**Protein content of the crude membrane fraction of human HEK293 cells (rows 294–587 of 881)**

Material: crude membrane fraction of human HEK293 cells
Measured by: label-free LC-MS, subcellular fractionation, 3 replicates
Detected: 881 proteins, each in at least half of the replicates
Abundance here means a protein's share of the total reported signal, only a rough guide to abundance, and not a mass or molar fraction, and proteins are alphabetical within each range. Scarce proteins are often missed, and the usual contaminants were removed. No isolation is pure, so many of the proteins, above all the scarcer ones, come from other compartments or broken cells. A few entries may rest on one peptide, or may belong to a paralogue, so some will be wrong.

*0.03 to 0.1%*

| gene | accession | protein name | usual location |
| --- | --- | --- | --- |
| A0A087WXU3 | A0A087WXU3 | Extended synaptotagmin-2 |  |
| A0A096LPI6 | A0A096LPI6 | Uncharacterized protein |  |
| A0A0C4DFU2 | A0A0C4DFU2 | Superoxide dismutase |  |
| A0A0D9SF60 | A0A0D9SF60 | Plakophilin-4 |  |
| A0A0J9YYL3 | A0A0J9YYL3 | Poly(U)-binding-splicing factor PUF60 |  |
| AAAS | Q9NRG9 | Aladin | nucleus and nuclear pore complex |
| AARS1 | P49588 | Alanine--tRNA ligase, cytoplasmic | cytoplasm and nucleus |
| ABCE1 | P61221 | ATP-binding cassette sub-family E member 1 | cytoplasm and mitochondrion |
| ACAT1 | P24752 | Acetyl-CoA acetyltransferase, mitochondrial | mitochondrion |
| AGPS | O00116 | Alkyldihydroxyacetonephosphate synthase, peroxisomal | peroxisome |
| AHSA1 | O95433 | Activator of 90 kDa heat shock protein ATPase homolog 1 | cytoplasm and cytosol |
| AK2 | F8W1A4 | Adenylate kinase 2, mitochondrial (AK 2) (EC 2.7.4.3) (ATP-AMP transphosphorylase 2) (ATP:AMP phosphotransferase) (Adenylate monophosphate kinase) |  |
| ALDH3A2 | P51648 | Aldehyde dehydrogenase family 3 member A2 | microsome membrane and endoplasmic reticulum |
| ALYREF | E9PB61 | THO complex subunit 4 |  |
| ANXA11 | P50995 | Annexin A11 | cytoplasm and melanosome |
| ANXA4 | Q6P452 | Annexin |  |
| ANXA5 | P08758 | Annexin A5 |  |
| APEX1 | P27695 | DNA repair nuclease/redox regulator APEX1 | nucleus and nucleolus |
| API5 | Q9BZZ5 | Apoptosis inhibitor 5 | nucleus and cytoplasm |
| ARPC3 | O15145 | Actin-related protein 2/3 complex subunit 3 | cytoplasm and cytoskeleton |
| ATAD3A | Q9NVI7 | ATPase family AAA domain-containing protein 3A | mitochondrion |
| ATIC | P31939 | Bifunctional purine biosynthesis protein ATIC | cytoplasm and cytosol |
| ATP1A1 | P05023 | Sodium/potassium-transporting ATPase subunit alpha-1 | cell membrane and basolateral cell membrane |
| ATP5F1D | P30049 | ATP synthase F(1) complex subunit delta, mitochondrial | mitochondrion |
| B4DLN1 | B4DLN1 | cDNA FLJ60124, highly similar to Mitochondrial dicarboxylate carrier |  |
| BTF3 | P20290 | Transcription factor BTF3 | cytoplasm and nucleus |
| CACYBP | Q9HB71 | Calcyclin-binding protein | nucleus and cytoplasm |
| CANX | P27824 | Calnexin | endoplasmic reticulum and mitochondrion |
| CAP1 | Q01518 | Adenylyl cyclase-associated protein 1 | cell membrane |
| CCT3 | P49368 | T-complex protein 1 subunit gamma | cytoplasm |
| CCT8 | P50990 | T-complex protein 1 subunit theta | cytoplasm and cytoskeleton |
| CDK1 | P06493 | Cyclin-dependent kinase 1 | nucleus and cytoplasm |
| CHID1 | Q9BWS9 | Chitinase domain-containing protein 1 | secreted and lysosome |
| CNN3 | Q15417 | Calponin-3 |  |
| CNOT1 | A5YKK6 | CCR4-NOT transcription complex subunit 1 | cytoplasm and p-body |
| COPE | O14579 | Coatomer subunit epsilon | cytoplasm and Golgi |
| CPNE3 | O75131 | Copine-3 | nucleus and cytoplasm |
| CPSF6 | F8WJN3 | Cleavage and polyadenylation-specificity factor subunit 6 |  |
| CPVL | Q9H3G5 | Probable serine carboxypeptidase CPVL |  |
| CYRIB | Q9NUQ9 | CYFIP-related Rac1 interactor B | membrane and mitochondrion |
| DARS2 | Q6PI48 | Aspartate--tRNA ligase, mitochondrial | mitochondrion |
| DCTN2 | Q13561 | Dynactin subunit 2 | cytoplasm and cytoskeleton |
| DCTN3 | O75935 | Dynactin subunit 3 | cytoplasm and cytoskeleton |
| DDB1 | Q16531 | DNA damage-binding protein 1 | cytoplasm and nucleus |
| DDT | J3KQ18 | D-dopachrome decarboxylase |  |
| DDX17 | Q92841 | Probable ATP-dependent RNA helicase DDX17 | nucleus and nucleolus |
| DDX21 | Q9NR30 | Nucleolar RNA helicase 2 | nucleus and nucleolus |
| DDX39B | Q13838 | Spliceosome RNA helicase DDX39B | nucleus and cytoplasm |
| DDX5 | J3KTA4 | Probable ATP-dependent RNA helicase DDX5 |  |
| DDX6 | P26196 | Probable ATP-dependent RNA helicase DDX6 | cytoplasm and p-body |
| DHRS4 | Q9BTZ2 | Dehydrogenase/reductase SDR family member 4 | peroxisome and nucleus |
| DHX15 | O43143 | ATP-dependent RNA helicase DHX15 | nucleus and nucleolus |
| DLAT | P10515 | Dihydrolipoyllysine-residue acetyltransferase component of pyruvate dehydrogenase complex, mitochondrial | mitochondrion |
| DNAJA2 | O60884 | DnaJ homolog subfamily A member 2 | membrane |
| DOCK11 | A0A0J9YW64 | Dedicator of cytokinesis protein 11 |  |
| DYNLRB1 | B1AKR6 | Dynein light chain roadblock-type 1 |  |
| ECI2 | O75521 | Enoyl-CoA delta isomerase 2 | mitochondrion and peroxisome |
| EIF3A | Q14152 | Eukaryotic translation initiation factor 3 subunit A | cytoplasm |
| EIF3B | P55884 | Eukaryotic translation initiation factor 3 subunit B | cytoplasm and stress granule |
| EIF3D | O15371 | Eukaryotic translation initiation factor 3 subunit D | cytoplasm |
| EIF4A1 | P60842 | Eukaryotic initiation factor 4A-I | cytoplasm and perinuclear region |
| EIF4A3 | P38919 | Eukaryotic initiation factor 4A-III | nucleus and cytoplasm |
| EIF4G1 | E7EX73 | Eukaryotic translation initiation factor 4 gamma 1 |  |
| EMC1 | Q8N766 | ER membrane protein complex subunit 1 | endoplasmic reticulum |
| EMC2 | Q15006 | ER membrane protein complex subunit 2 | endoplasmic reticulum |
| ENAH | Q8N8S7 | Protein enabled homolog | cytoplasm and cytoskeleton |
| EPCAM | B5MCA4 | Epithelial cell adhesion molecule |  |
| EPS15L1 | M0R165 | Epidermal growth factor receptor substrate 15-like 1 |  |
| ERMP1 | Q7Z2K6 | Endoplasmic reticulum metallopeptidase 1 | endoplasmic reticulum |
| ERP44 | Q9BS26 | Endoplasmic reticulum resident protein 44 | endoplasmic reticulum |
| EXOC3 | O60645 | Exocyst complex component 3 | cytoplasm and perinuclear region |
| FARP1 | C9JME2 | FERM, ARHGEF and pleckstrin domain-containing protein 1 |  |
| FARSB | Q9NSD9 | Phenylalanine--tRNA ligase beta subunit | cytoplasm |
| FLNB | O75369 | Filamin-B | cytoplasm and cell cortex |
| FSCN1 | Q16658 | Fascin | cytoplasm and cytosol |
| FUBP3 | Q96I24 | Far upstream element-binding protein 3 | nucleus |
| FUCA2 | Q9BTY2 | Plasma alpha-L-fucosidase | secreted |
| GARS1 | P41250 | Glycine--tRNA ligase | cytoplasm and cell projection |
| GART | P22102 | Trifunctional purine biosynthetic protein adenosine-3 |  |
| GGH | Q92820 | Gamma-glutamyl hydrolase | secreted and extracellular space |
| GLUD1 | P00367 | Glutamate dehydrogenase 1, mitochondrial | mitochondrion and endoplasmic reticulum |
| GNAI2 | P04899 | Guanine nucleotide-binding protein G(i) subunit alpha-2 | cytoplasm and cytoskeleton |
| GNB1 | P62873 | Guanine nucleotide-binding protein G(I)/G(S)/G(T) subunit beta-1 |  |
| GOLPH3 | Q9H4A6 | Golgi phosphoprotein 3 | Golgi and mitochondrion |
| GOT2 | P00505 | Aspartate aminotransferase, mitochondrial | mitochondrion and cell membrane |
| GPC4 | O75487 | Glypican-4 | cell membrane and secreted |
| GRB2 | P62993 | Growth factor receptor-bound protein 2 | nucleus and cytoplasm |
| GSTP1 | P09211 | Glutathione S-transferase P | cytoplasm and mitochondrion |
| HADH | A0A0A0MSE2 | Hydroxyacyl-coenzyme A dehydrogenase, mitochondrial |  |
| HMOX2 | A0A087WT44 | Heme oxygenase 2 |  |
| HNRNPA3 | P51991 | Heterogeneous nuclear ribonucleoprotein A3 | nucleus |
| HNRNPF | P52597 | Heterogeneous nuclear ribonucleoprotein F | nucleus and nucleoplasm |
| HNRNPUL1 | Q9BUJ2 | Heterogeneous nuclear ribonucleoprotein U-like protein 1 | nucleus |
| HSD17B10 | Q99714 | 3-hydroxyacyl-CoA dehydrogenase type-2 | mitochondrion |
| HSP90AA1 | P07900 | Heat shock protein HSP 90-alpha | nucleus and cytoplasm |
| HSPA4 | P34932 | Heat shock 70 kDa protein 4 | cytoplasm |
| HUWE1 | Q7Z6Z7 | E3 ubiquitin-protein ligase HUWE1 | cytoplasm and nucleus |
| IDH2 | P48735 | Isocitrate dehydrogenase [NADP], mitochondrial | mitochondrion |
| IGF2R | P11717 | Cation-independent mannose-6-phosphate receptor | Golgi and endosome membrane |
| ILVBL | A1L0T0 | 2-hydroxyacyl-CoA lyase 2 | endoplasmic reticulum |
| IMPDH2 | P12268 | Inosine-5'-monophosphate dehydrogenase 2 | cytoplasm and nucleus |
| KARS1 | Q15046 | Lysine--tRNA ligase | cytoplasm and cytosol |
| KHDRBS1 | Q07666 | KH domain-containing, RNA-binding, signal transduction-associated protein 1 | nucleus and cytoplasm |
| KIF5B | P33176 | Kinesin-1 heavy chain | cytoplasm and cytoskeleton |
| LAMTOR2 | Q9Y2Q5 | Ragulator complex protein LAMTOR2 | late endosome membrane and lysosome |
| LAMTOR5 | R4GMU8 | Ragulator complex protein LAMTOR5 |  |
| LONP1 | P36776 | Lon protease homolog, mitochondrial | mitochondrion |
| LSM2 | Q9Y333 | U6 snRNA-associated Sm-like protein LSm2 | nucleus |
| LYN | P07948 | Tyrosine-protein kinase Lyn | cell membrane and nucleus |
| MAN2B1 | O00754 | Lysosomal alpha-mannosidase | lysosome |
| MBLAC2 | Q68D91 | Acyl-coenzyme A thioesterase MBLAC2 | endoplasmic reticulum and cell membrane |
| MCM3 | P25205 | DNA replication licensing factor MCM3 | nucleus and chromosome |
| MDH1 | P40925 | Malate dehydrogenase, cytoplasmic | cytoplasm and cytosol |
| ME2 | P23368 | NAD-dependent malic enzyme, mitochondrial | mitochondrion |
| MIF | P14174 | Macrophage migration inhibitory factor | secreted and cytoplasm |
| MSN | P26038 | Moesin | cell membrane and cytoplasm |
| NARS1 | O43776 | Asparagine--tRNA ligase, cytoplasmic | cytoplasm |
| NASP | P49321 | Nuclear autoantigenic sperm protein | cytoplasm and nucleus |
| NDUFV1 | G3V0I5 | NADH dehydrogenase [ubiquinone] flavoprotein 1, mitochondrial (EC 1.6.99.3) (EC 7.1.1.2) |  |
| NDUFV2 | E7EPT4 | NADH dehydrogenase [ubiquinone] flavoprotein 2, mitochondrial |  |
| NIF3L1 | Q9GZT8 | NIF3-like protein 1 | cytoplasm and nucleus |
| NNT | Q13423 | NAD(P) transhydrogenase, mitochondrial | mitochondrion |
| NOP56 | O00567 | Nucleolar protein 56 | nucleus and nucleolus |
| NUCB2 | P80303 | Nucleobindin-2 | Golgi and membrane |
| NUDT21 | O43809 | Cleavage and polyadenylation specificity factor subunit 5 | nucleus and cytoplasm |
| NUP62 | M0QXN5 | Nuclear pore glycoprotein p62 |  |
| NUP93 | Q8N1F7 | Nuclear pore complex protein Nup93 | nucleus and nuclear pore complex |
| OCLN | A0A0G2JMZ8 | Occludin |  |
| P3H1 | Q32P28 | Prolyl 3-hydroxylase 1 | endoplasmic reticulum and secreted |
| PABPN1 | Q86U42 | Polyadenylate-binding protein 2 | nucleus and cytoplasm |
| PCYOX1L | Q8NBM8 | Prenylcysteine oxidase 1-like | secreted |
| PDCD10 | Q9BUL8 | Programmed cell death protein 10 | cytoplasm and Golgi |
| PDCD5 | O14737 | Programmed cell death protein 5 |  |
| PDHA1 | P08559 | Pyruvate dehydrogenase E1 component subunit alpha, somatic form, mitochondrial | mitochondrion |
| PFAS | O15067 | Phosphoribosylformylglycinamidine synthase | cytoplasm |
| PFKP | Q01813 | ATP-dependent 6-phosphofructokinase, platelet type | cytoplasm |
| PGAM5 | Q96HS1 | Serine/threonine-protein phosphatase PGAM5, mitochondrial | mitochondrion |
| PGD | P52209 | 6-phosphogluconate dehydrogenase, decarboxylating | cytoplasm |
| PKN2 | Q16513 | Serine/threonine-protein kinase N2 | cytoplasm and nucleus |
| PKP2 | Q99959 | Plakophilin-2 | nucleus and cell junction |
| PLOD3 | O60568 | Multifunctional procollagen lysine hydroxylase and glycosyltransferase LH3 | rough endoplasmic reticulum and endoplasmic reticulum |
| PLXNB2 | O15031 | Plexin-B2 | cell membrane |
| PMPCB | O75439 | Mitochondrial-processing peptidase subunit beta | mitochondrion |
| PPP1CB | P62140 | Serine/threonine-protein phosphatase PP1-beta catalytic subunit | cytoplasm and nucleus |
| PRDX4 | Q13162 | Peroxiredoxin-4 | cytoplasm and endoplasmic reticulum |
| PRDX6 | P30041 | Peroxiredoxin-6 | cytoplasm and lysosome |
| PRMT1 | Q99873 | Protein arginine N-methyltransferase 1 | nucleus and nucleoplasm |
| PRXL2A | Q9BRX8 | Peroxiredoxin-like 2A | cytoplasm and secreted |
| PSMA2 | A0A024RA52 | Proteasome subunit alpha type (EC 3.4.25.1) |  |
| PSMA5 | P28066 | Proteasome subunit alpha type-5 | cytoplasm and nucleus |
| PSMA6 | G3V5Z7 | Proteasome subunit alpha type (EC 3.4.25.1) |  |
| PTK7 | Q13308 | Inactive tyrosine-protein kinase 7 | membrane and cell junction |
| PTPN13 | Q12923 | Tyrosine-protein phosphatase non-receptor type 13 | cytoplasm and cytoskeleton |
| RAB21 | Q9UL25 | Ras-related protein Rab-21 | endoplasmic reticulum and Golgi |
| RAB23 | Q9ULC3 | Ras-related protein Rab-23 | cell membrane and cytoplasm |
| RALY | Q5QPL9 | RNA-binding protein Raly |  |
| RANBP1 | F6WQW2 | Ran-specific GTPase-activating protein |  |
| RANGAP1 | P46060 | Ran GTPase-activating protein 1 | cytoplasm and nucleus |
| RFTN1 | Q14699 | Raftlin | cell membrane and cytoplasm |
| RHOA | P61586 | Transforming protein RhoA | cell membrane and cytoplasm |
| RO60 | P10155 | RNA-binding protein RO60 | cytoplasm |
| RP2 | O75695 | Protein XRP2 | cell membrane and cell projection |
| RPL18 | J3QQ67 | 60S ribosomal protein L18 |  |
| RPL4 | P36578 | Large ribosomal subunit protein uL4 | cytoplasm |
| RPL9 | P32969 | Large ribosomal subunit protein uL6 | cytoplasm |
| RPS14 | P62263 | Small ribosomal subunit protein uS11 | cytoplasm and nucleus |
| RPS3A | P61247 | Small ribosomal subunit protein eS1 | cytoplasm and nucleus |
| RPS6 | P62753 | Small ribosomal subunit protein eS6 | cytoplasm and nucleus |
| SCFD1 | Q8WVM8 | Sec1 family domain-containing protein 1 | cytoplasm and endoplasmic reticulum |
| SCYL2 | F8VSC5 | SCY1-like protein 2 |  |
| SEC23IP | Q9Y6Y8 | SEC23-interacting protein | cytoplasmic vesicle and copii-coated vesicle membrane |
| SEC61A1 | B4DR61 | cDNA FLJ59739, highly similar to Protein transport protein Sec61 subunit alpha isoform 1 |  |
| SERBP1 | Q8NC51 | SERPINE1 mRNA-binding protein 1 | cytoplasm and nucleus |
| SERPINB6 | A0A087X1N8 | Serpin B6 (Serpin peptidase inhibitor, clade B (Ovalbumin), member 6, isoform CRA_e) |  |
| SHOC2 | Q9UQ13 | Leucine-rich repeat protein SHOC-2 | cytoplasm and nucleus |
| SKIC2 | Q15477 | Superkiller complex protein 2 | nucleus and cytoplasm |
| SMC2 | O95347 | Structural maintenance of chromosomes protein 2 | nucleus and cytoplasm |
| SNRPD2 | P62316 | Small nuclear ribonucleoprotein Sm D2 | cytoplasm and cytosol |
| SRP72 | O76094 | Signal recognition particle subunit SRP72 | cytoplasm and endoplasmic reticulum |
| SRPRA | P08240 | Signal recognition particle receptor subunit alpha | endoplasmic reticulum |
| SRSF3 | P84103 | Serine/arginine-rich splicing factor 3 | nucleus and cytoplasm |
| SRSF9 | Q13242 | Serine/arginine-rich splicing factor 9 | nucleus |
| SSB | P05455 | Lupus La protein | nucleus |
| SSRP1 | Q08945 | FACT complex subunit SSRP1 | nucleus and nucleolus |
| ST13 | P50502 | Hsc70-interacting protein | cytoplasm |
| STIP1 | P31948 | Stress-induced-phosphoprotein 1 | cytoplasm and nucleus |
| SUMO2 | P61956 | Small ubiquitin-related modifier 2 | nucleus and pml body |
| SUPT16H | Q9Y5B9 | FACT complex subunit SPT16 | nucleus and chromosome |
| TARDBP | Q13148 | TAR DNA-binding protein 43 | nucleus and cytoplasm |
| TBC1D10B | Q4KMP7 | TBC1 domain family member 10B | cytoplasm and cell membrane |
| TOP2A | P11388 | DNA topoisomerase 2-alpha | cytoplasm and nucleus |
| TXNDC12 | O95881 | Thioredoxin domain-containing protein 12 | endoplasmic reticulum |
| U2AF2 | P26368 | Splicing factor U2AF 65 kDa subunit | nucleus |
| UBE2L3 | P68036 | Ubiquitin-conjugating enzyme E2 L3 | nucleus and cytoplasm |
| UBE2M | P61081 | NEDD8-conjugating enzyme Ubc12 |  |
| UBE2N | P61088 | Ubiquitin-conjugating enzyme E2 N | nucleus and cytoplasm |
| USP10 | Q14694 | Ubiquitin carboxyl-terminal hydrolase 10 | cytoplasm and nucleus |
| VAMP7 | P51809 | Vesicle-associated membrane protein 7 | cytoplasmic vesicle and secretory vesicle membrane |
| WARS1 | P23381 | Tryptophan--tRNA ligase, cytoplasmic | cytoplasm |
| WDR1 | O75083 | WD repeat-containing protein 1 | cytoplasm and cytoskeleton |
| YARS1 | P54577 | Tyrosine--tRNA ligase, cytoplasmic | cytoplasm and nucleus |
| YWHAB | P31946 | 14-3-3 protein beta/alpha | cytoplasm and melanosome |
| ZNF207 | X6R4W8 | BUB3-interacting and GLEBS motif-containing protein ZNF207 |  |

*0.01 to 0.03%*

| gene | protein id | name | usual location |
| --- | --- | --- | --- |
| A0A087WZV1 | A0A087WZV1 | Heterogeneous nuclear ribonucleoprotein A/B |  |
| ACSL3 | O95573 | Fatty acid CoA ligase Acsl3 | mitochondrion and peroxisome |
| ADD2 | P35612 | Beta-adducin | cytoplasm and cytoskeleton |
| ADSL | P30566 | Adenylosuccinate lyase |  |
| AIMP2 | Q13155 | Aminoacyl tRNA synthase complex-interacting multifunctional protein 2 | cytoplasm and cytosol |
| ANXA1 | P04083 | Annexin A1 | nucleus and cytoplasm |
| AP1G1 | O43747 | AP-1 complex subunit gamma-1 | Golgi and cytoplasmic vesicle |
| AP3D1 | O14617 | AP-3 complex subunit delta-1 | cytoplasm and Golgi |
| APRT | P07741 | Adenine phosphoribosyltransferase | cytoplasm |
| ARHGEF2 | Q92974 | Rho guanine nucleotide exchange factor 2 | cytoplasm and cytoskeleton |
| ARL2 | P36404 | ADP-ribosylation factor-like protein 2 | mitochondrion and cytoplasm |
| ATP6V1A | P38606 | V-type proton ATPase catalytic subunit A | cytoplasm and cytosol |
| BAG6 | A0A0G2JK23 | Large proline-rich protein BAG6 |  |
| BAIAP2 | I3L4C2 | Brain-specific angiogenesis inhibitor 1-associated protein 2 |  |
| CA2 | P00918 | Carbonic anhydrase 2 | cytoplasm and cell membrane |
| CALD1 | E9PGZ1 | Caldesmon |  |
| CDC37 | Q16543 | Hsp90 co-chaperone Cdc37 | cytoplasm |
| CSNK1A1 | P48729 | Casein kinase I isoform alpha | cytoplasm and cytoskeleton |
| CTSC | P53634 | Dipeptidyl peptidase 1 | lysosome |
| CYFIP1 | Q7L576 | Cytoplasmic FMR1-interacting protein 1 | cytoplasm and perinuclear region |
| CYP51A1 | Q16850 | Lanosterol 14-alpha demethylase | endoplasmic reticulum and microsome membrane |
| DARS1 | P14868 | Aspartate--tRNA ligase, cytoplasmic | cytoplasm and cytosol |
| DAZAP1 | K7EQ55 | DAZ-associated protein 1 |  |
| DNAJC10 | Q8IXB1 | DnaJ homolog subfamily C member 10 | endoplasmic reticulum |
| ERLEC1 | Q96DZ1 | Endoplasmic reticulum lectin 1 | endoplasmic reticulum |
| FERMT2 | Q96AC1 | Fermitin family homolog 2 | cytoplasm and cell cortex |
| FKBP4 | Q02790 | Peptidyl-prolyl cis-trans isomerase FKBP4 | cytoplasm and cytosol |
| GLRX3 | O76003 | Glutaredoxin-3 | cytoplasm and cytosol |
| H0Y7L2 | H0Y7L2 | Dedicator of cytokinesis protein 7 |  |
| HSD17B12 | Q53GQ0 | Very-long-chain 3-oxoacyl-CoA reductase | endoplasmic reticulum |
| IARS1 | P41252 | Isoleucine--tRNA ligase, cytoplasmic | cytoplasm and cytosol |
| IDH3A | P50213 | Isocitrate dehydrogenase [NAD] subunit alpha, mitochondrial | mitochondrion |
| IPO4 | Q8TEX9 | Importin-4 | cytoplasm and nucleus |
| IQGAP2 | Q13576 | Ras GTPase-activating-like protein IQGAP2 |  |
| ISYNA1 | Q9NPH2 | Inositol-3-phosphate synthase 1 | cytoplasm |
| ITPR3 | Q14573 | Inositol 1,4,5-trisphosphate-gated calcium channel ITPR3 | endoplasmic reticulum and cytoplasmic vesicle |
| J3KR44 | J3KR44 | Ubiquitin thioesterase (EC 3.4.19.12) |  |
| KCTD12 | Q96CX2 | BTB/POZ domain-containing protein KCTD12 | presynaptic cell membrane and postsynaptic cell membrane |
| KIF11 | P52732 | Kinesin-like protein KIF11 | cytoplasm and cytoskeleton |
| KRT18 | P05783 | Keratin, type I cytoskeletal 18 | nucleus and cytoplasm |
| LAMP1 | P11279 | Lysosome-associated membrane glycoprotein 1 | lysosome and endosome membrane |
| LCP1 | P13796 | Plastin-2 | cytoplasm and cytoskeleton |
| LETM1 | O95202 | Mitochondrial proton/calcium exchanger protein | mitochondrion |
| LRRC47 | Q8N1G4 | Leucine-rich repeat-containing protein 47 |  |
| MACF1 | H3BPE1 | Microtubule-actin cross-linking factor 1, isoforms 1/2/3/5 |  |
| MTHFD1L | B7ZM99 | MTHFD1L protein (Methylenetetrahydrofolate dehydrogenase (NADP+ dependent) 1-like) (Monofunctional C1-tetrahydrofolate synthase, mitochondrial) |  |
| NAXE | Q8NCW5 | NAD(P)H-hydrate epimerase | mitochondrion and secreted |
| NCAPD2 | Q15021 | Condensin complex subunit 1 | nucleus and cytoplasm |
| NDUFA9 | Q16795 | NADH dehydrogenase [ubiquinone] 1 alpha subcomplex subunit 9, mitochondrial | mitochondrion |
| NDUFS2 | O75306 | NADH dehydrogenase [ubiquinone] iron-sulfur protein 2, mitochondrial | mitochondrion |
| NDUFS7 | O75251 | NADH dehydrogenase [ubiquinone] iron-sulfur protein 7, mitochondrial | mitochondrion |
| NMT1 | P30419 | Glycylpeptide N-tetradecanoyltransferase 1 | cytoplasm and cytosol |
| NSUN2 | Q08J23 | RNA cytosine C(5)-methyltransferase NSUN2 | nucleus and nucleolus |
| NUDC | Q9Y266 | Nuclear migration protein nudC | cytoplasm and cytoskeleton |
| P4HA2 | O15460 | Prolyl 4-hydroxylase subunit alpha-2 | endoplasmic reticulum |
| PALS2 | Q9NZW5 | Protein PALS2 | membrane |
| PCBP2 | Q15366 | Poly(rC)-binding protein 2 | nucleus and cytoplasm |
| PDCD6 | O75340 | Programmed cell death protein 6 | endoplasmic reticulum and cytoplasmic vesicle |
| PEBP1 | P30086 | Phosphatidylethanolamine-binding protein 1 | cytoplasm |
| PEPD | P12955 | Xaa-Pro dipeptidase |  |
| PGAM1 | P18669 | Phosphoglycerate mutase 1 |  |
| PITRM1 | Q5JRX3 | Presequence protease, mitochondrial | mitochondrion |
| PPA1 | Q15181 | Inorganic pyrophosphatase | cytoplasm |
| PSAT1 | Q9Y617 | Phosphoserine aminotransferase |  |
| PSMD1 | Q99460 | 26S proteasome non-ATPase regulatory subunit 1 |  |
| PSMD11 | O00231 | 26S proteasome non-ATPase regulatory subunit 11 | nucleus and cytoplasm |
| PSMD8 | R4GMR5 | 26S proteasome non-ATPase regulatory subunit 8 |  |
| PSME2 | A0A087X1Z3 | Proteasome activator complex subunit 2 |  |
| PSPC1 | Q8WXF1 | Paraspeckle component 1 | nucleus and nucleolus |
| RBM39 | Q14498 | RNA-binding protein 39 | nucleus |
| RPL10 | P27635 | Large ribosomal subunit protein uL16 | cytoplasm |
| RPL35 | P42766 | Large ribosomal subunit protein uL29 | cytoplasm |
| RPL37A | P61513 | Large ribosomal subunit protein eL43 | cytoplasm |
| RRM1 | P23921 | Ribonucleoside-diphosphate reductase large subunit | cytoplasm |
| SACM1L | Q9NTJ5 | Phosphatidylinositol-3-phosphatase SAC1 | endoplasmic reticulum and Golgi |
| SCAMP3 | O14828 | Secretory carrier-associated membrane protein 3 | membrane |
| SCARB2 | Q14108 | Lysosome membrane protein 2 | lysosome |
| SCIN | Q9Y6U3 | Scinderin | cytoplasm and cytoskeleton |
| SF3A1 | Q15459 | Splicing factor 3A subunit 1 | nucleus |
| SNRPGP15 | A8MWD9 | Putative small nuclear ribonucleoprotein G-like protein 15 | nucleus |
| SNTB1 | Q13884 | Beta-1-syntrophin | cell membrane and sarcolemma |
| SRP14 | P37108 | Signal recognition particle 14 kDa protein | cytoplasm |
| SRRM1 | A9Z1X7 | Serine/arginine repetitive matrix protein 1 |  |
| SSBP1 | Q04837 | Single-stranded DNA-binding protein, mitochondrial | mitochondrion |
| STUB1 | Q9UNE7 | E3 ubiquitin-protein ligase CHIP | cytoplasm and nucleus |
| SUMF2 | J3KQJ1 | Inactive C-alpha-formylglycine-generating enzyme 2 |  |
| TCOF1 | E7ETY2 | Treacle protein |  |
| TUBB | P07437 | Tubulin beta chain | cytoplasm and cytoskeleton |
| UTRN | P46939 | Utrophin | postsynaptic cell membrane and cytoplasm |
| VARS1 | P26640 | Valine--tRNA ligase |  |
| ZC3H15 | Q8WU90 | Zinc finger CCCH domain-containing protein 15 | cytoplasm and nucleus |